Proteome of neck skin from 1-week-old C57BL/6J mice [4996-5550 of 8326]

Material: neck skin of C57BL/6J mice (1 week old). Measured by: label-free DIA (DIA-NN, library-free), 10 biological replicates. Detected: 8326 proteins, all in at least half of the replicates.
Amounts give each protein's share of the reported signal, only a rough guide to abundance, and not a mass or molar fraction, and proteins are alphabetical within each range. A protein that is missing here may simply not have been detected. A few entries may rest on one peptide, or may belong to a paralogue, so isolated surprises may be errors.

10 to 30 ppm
- Aasdhppt
- Abcb10
- Abcb8
- Abhd10
- Abhd4
- Acacb
- Acbd5
- Afm
- Ahr
- Aldh1a2
- Alkbh5
- Amacr
- Amfr
- Ampd1
- Aph1a
- Arhgap35
- Armh3
- Atp6v0a2
- Atpaf1
- Bche
- Bod1
- Braf
- Brd9
- Brpf3
- Bst2
- Cacna2d1
- Capn3
- Ccnh
- Ccny
- Cd1d1
- Cd200
- Cd300lg
- Cdc42se1
- Cdh11
- Celsr3
- Cenpv
- Cep43
- Cers5
- Cers6
- Chaf1a
- Champ1
- Chchd7
- Chd2
- Cldn3
- Clmn
- Cmc2
- Cmpk2
- Cmtm6
- Cnot7
- Cog2
- Coil
- Commd1
- Commd5
- Comtd1
- Cryzl2
- Cul7
- Cyfip2
- Dbr1
- Dctpp1
- Ddrgk1
- Dennd10
- Derl2
- Dhx38
- Diaph2
- Dip2c
- Dmac2l
- Dmap1
- Dmxl1
- Dnaaf5
- Dnajb12
- Dnajc17
- Dnajc22
- Dnajc25
- Dnph1
- Dock8
- Dpy19l1
- Dst
- Dym
- Dyrk1a
- Elmo2
- Elovl6
- Eml3
- Ergic2
- Exosc1
- Fads1
- Fahd1
- Fam76b
- Fer
- Fermt3
- Fgfr1op2
- Fkbp14
- Fmnl3
- Focad
- Folr2
- Frem1
- Frmd4a
- Gadd45gip1
- Gga2
- Gjb2
- Gk
- Gk5
- Gmeb2
- Gpcpd1
- Grb10
- Gripap1
- Grsf1
- Hax1
- Hcls1
- Heatr5b
- Helb
- Hgh1
- Hira
- Homer1
- Homer3
- Hrc
- Hsdl1
- Ift172
- Ints6
- Iqsec1
- Itga2
- Itprid2
- Jmjd1c
- Kank1
- Katna1
- Kif1c
- Lbh
- Leo1
- Lmf1
- Lox
- Loxl1
- Lrp2bp
- Lsp1
- Lyplal1
- Man1a2
- Map1lc3a
- Mark3
- Mboat2
- Mcee
- Med4
- Mettl16
- Mfn2
- Mfsd1
- Mios
- Mkrn2
- Mmab
- Mphosph10
- Mphosph6
- Mpzl2
- Mrpl10
- Mrps17
- Mrps2
- Mrtfb
- Mtus1
- Mvb12a
- Myo10
- Myo5b
- Myom3
- Naalad2
- Nab2
- Nabp2
- Nadk
- Ncor2
- Ndufaf5
- Nelfa
- Nemf
- Nf2
- Noc2l
- Nop10
- Nop9
- Nr2f6
- Ntaq1
- Ogfod3
- Olfml3
- Otulinl
- P2rx4
- Paxbp1
- Pclo
- Pcmtd1
- Pdcd2
- Pf4
- Pgpep1
- Phf12
- Pik3c3
- Pip4k2a
- Pip5k1c
- Plcg2
- Plekha1
- Plekha5
- Pno1
- Pnpla8
- Pola1
- Pou2f1
- Ppil2
- Prepl
- Prim1
- Prkab1
- Prkrip1
- Prr14
- Pter
- Ptpn12
- Ptprc
- Pusl1
- Q9D7E4 – UPF0449 protein C19orf25 homolog
- Q9D937 – Uncharacterized protein C11orf98 homolog
- Qsox2
- Rasip1
- Rbms3
- Rbp7
- Reep4
- Rel
- Rell1
- Rgs10
- Riox2
- Ripk3
- Rmnd5a
- Robo2
- Rpp25l
- Rprd2
- Rrp15
- Rrp1b
- Scfd2
- Scrn1
- Sdr39u1
- Selenop
- Sgca
- Sgk3
- Shroom2
- Slc1a4
- Slc25a15
- Slc29a3
- Slc2a4
- Slc39a14
- Slc39a7
- Slc4a1
- Slc9a1
- Slfn9
- Smg8
- Smyd2
- Snrnp27
- Snx7
- Sorbs2
- Spast
- Specc1l
- Sphk1
- Sprtn
- Spta1
- Sting1
- Ston1
- Stxbp5
- Stxbp6
- Syk
- Synpo2
- Synrg
- Tatdn1
- Tax1bp1
- Tbc1d5
- Tbk1
- Tcap
- Tcirg1
- Tfeb
- Timm10b
- Timm17b
- Tle1
- Tm2d3
- Tm9sf1
- Tma16
- Tmem160
- Tmem41a
- Tmf1
- Tram2
- Triobp
- Ttc39b
- Ttc39c
- Ttc9c
- Uap1
- Ubr1
- Ubr2
- Ubxn4
- Ubxn6
- Uqcc1
- Usp34
- Utp18
- Utp25
- Vangl1
- Vgll4
- Virma
- Vma22
- Vps41
- Wdr48
- Wdr6
- Wdr7
- Wdr91
- Wipf2
- Wrnip1
- Xpnpep3
- Zc3hav1l
- Zdhhc20
- Zfand1
- Zfyve21
- Zim1
- Zmym4

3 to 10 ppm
- Abcd1
- Abhd13
- Abitram
- Ace
- Agfg2
- Aif1l
- Akap13
- Aox1
- Apaf1
- Arb2a
- Arhgef10l
- Arl2bp
- Arl6
- Armc6
- Arnt
- Arxes1/Arxes2
- Asap3
- Atad5
- Atp2b2
- Atp7a
- Atxn3
- Bag4
- Bloc1s1
- Bnip3l
- Bsdc1
- C1qa
- C2cd2
- Calcoco1
- Calhm5
- Camk1d
- Casp2
- Ccdc167
- Cdcp1
- Cebpz
- Cercam
- Ces1e
- Chkb
- Chlsn
- Clcn5
- Cln5
- Cln6
- Clpb
- Clptm1l
- Cnfn
- Cnot8
- Cog3
- Commd8
- Coro2a
- Cpne5
- Crtc2
- Csf1r
- Csn3
- Ctdsp1
- Ctss
- Cyp1b1
- D17h6s53e
- Dclk1
- Ddx41
- Ddx50
- Ddx54
- Dgka
- Dido1
- Dipk2a
- Dlg3
- Dolk
- Dph1
- Dtnb
- Edem3
- Egln1
- Eif2ak1
- Eif4enif1
- Elovl1
- Eng
- Enpp1
- Enpp3
- Erlec1
- Fam110a
- Fam241b
- Fam32a
- Fam3a
- Fcf1
- Fdx2
- Fitm1
- Fmo1
- Fndc1
- Fxn
- Gas7
- Gbp9
- Ggcx
- Gm12394
- Gnpat
- Gpalpp1
- Gpc3
- Gpr107
- Grb7
- Gspt2
- Gucy1b1
- Hhatl
- Htra2
- Ifih1
- Igf1r
- Ighv1-42
- Igsf3
- Ikbkg
- Ints14
- Isg20l2
- Kctd12b
- Kdm2a
- Kif11
- Kif4
- Kifc1
- Krtap27-1
- Ldaf1
- Lhpp
- Lias
- Limch1
- Lpcat1
- Lrch3
- Lrrc58
- Ltbp2
- Manba
- Med14
- Mff
- Mlycd
- Mmgt1
- Mmp2
- Mocos
- Mrpl1
- Mrps18c
- Msi1
- Mtm1
- Mzb1
- Ndufaf4
- Ndufaf7
- Nle1
- Noc4l
- Nop53
- Nrbp2
- Nubp2
- Obp1b
- Ocrl
- Orm1
- Osbpl5
- Otud4
- Oxnad1
- Oxr1
- Pam16
- Pank4
- Pcif1
- Pctp
- Pdzd8
- Pgs1
- Phkb
- Pias2
- Pklr
- Plxna4
- Pold2
- Polr3k
- Ppip5k2
- Ppp1r11
- Ppp1r14c
- Prmt9
- Prss8
- Psmb10
- Ptar1
- Ptpmt1
- Ptprk
- Pxk
- Q9CRC3 – UPF0235 protein C15orf40 homolog
- Rab11fip1
- Rab13
- Rab24
- Rab31
- Rabep1
- Rabgap1l
- Ralbp1
- Rassf2
- Rbm6
- Ring1
- Riok3
- Rmc1
- Rnd3
- Rnf113a2
- Rnf170
- Rngtt
- Rpp40
- Rptor
- Rufy3
- Scaf1
- Sfswap
- Sgf29
- Sh3pxd2a
- Slc16a3
- Slc1a3
- Slc35b4
- Slc37a2
- Slc38a10
- Slc39a11
- Slit3
- Snta1
- Snx33
- Sptb
- Stat2
- Sult5a1
- Supv3l1
- Suz12
- Syf2
- Sypl2
- Tapt1
- Tarbp1
- Tbc1d22a
- Tbcel
- Tcf12
- Tcn2
- Tdh
- Tdp1
- Tdrd3
- Tenm4
- Tk1
- Tmem38a
- Tnik
- Tor1a
- Tor3a
- Tox4
- Traf6
- Trappc9
- Trmt1
- Trmt6
- Trmt61a
- Ttl
- Txnip
- Ube2f
- Ube3b
- Ubp1
- Ugt1a9
- Upk2
- Usf2
- Usp25
- Usp46
- Utp3
- Utp6
- Vps13a
- Vps37c
- Wac
- Wdfy3
- Wdr4
- Wdr45
- Wiz
- Xkr5
- Zc3h7a
- Zdhhc17
- Znf22
- Znf593
- Znf865